== Escherichia coli yajI Uncharacterized lipoprotein YajI [P46122] ==

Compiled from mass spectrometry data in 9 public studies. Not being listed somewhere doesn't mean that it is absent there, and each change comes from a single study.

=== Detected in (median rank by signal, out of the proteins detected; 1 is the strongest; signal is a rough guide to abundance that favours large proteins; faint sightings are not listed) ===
* cultured cells: rank 1400 of 2500 (3 studies, 1300 to 1600)
* biofilm: rank 1700 of 2400 (1 study)

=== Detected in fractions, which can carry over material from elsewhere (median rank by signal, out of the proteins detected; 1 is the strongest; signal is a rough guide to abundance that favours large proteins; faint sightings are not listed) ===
* cultured cells, membrane vesicles, gradient fraction 10: rank 290 of 1100 (1 study)
* cultured cells, membrane vesicles: rank 360 of 1500 (1 study)
* cultured cells, membrane vesicles, gradient fraction 8: rank 510 of 2000 (1 study)

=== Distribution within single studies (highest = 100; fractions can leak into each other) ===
* fractions of cultured cells: membrane vesicles 100, membrane vesicles, gradient fraction 10 93, membrane vesicles, gradient fraction 8 86, membrane vesicles, gradient fraction 11 70, down to membrane vesicles, gradient fraction 2 14

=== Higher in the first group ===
* biofilms of Escherichia coli variant TMN_2 derived from strain Ec1655 vs biofilms of Escherichia coli strain Ec1655 | TMN-selected variant TMN_2 vs parental strain, both water controls | 2.5-fold (n=4)
* engineered formatotrophic Escherichia coli K4 strains carrying the mevalonate pathway plasmid | evolved K4Me1 vs K4e parental strain, during mevalonate production | 2.6-fold (n=4)

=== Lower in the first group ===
* Escherichia coli K-12 MG1655 cells grown in Gutnick minimal medium and nitrogen-starved for 24 h | hfq deletion vs wild type | 1.7-fold (n=3)

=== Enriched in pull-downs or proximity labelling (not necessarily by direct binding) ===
* pull-downs from Escherichia coli MG1655 lysate with immobilized DXPS-ABP 1 adducts | DXPS-ABP 1 adduct pull-down vs biotin control | 3.5-fold (n=3, technical repeats)

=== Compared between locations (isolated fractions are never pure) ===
* Escherichia coli K-12 MG1655 cells grown in LB to early stationary phase | Tris/Triton X-100-soluble fraction vs Tris-soluble fraction | quantified only in Triton-soluble (n=3)